## PF3D7_1037100 pyruvate kinase in Plasmodium falciparum

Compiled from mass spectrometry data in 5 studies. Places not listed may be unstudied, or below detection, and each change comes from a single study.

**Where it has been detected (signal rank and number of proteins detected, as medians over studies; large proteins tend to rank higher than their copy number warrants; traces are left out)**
asexual blood stage (Plasmodium falciparum with Homo sapiens): #690 of 5900 (1 study)
gametocytes: #680 of 4300 (1 study)
cultured cells: #1000 of 3800 (2 studies, 730 to 1300)
stage V gametocytes: #980 of 2300 (1 study)
cultured cells (Plasmodium falciparum with Homo sapiens): #1100 of 2500 (1 study)

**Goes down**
DPL deletion vs wild type, day 9 [Plasmodium falciparum IGP2 gametocytes in cultured human red blood cells]: 1.5x (n=4)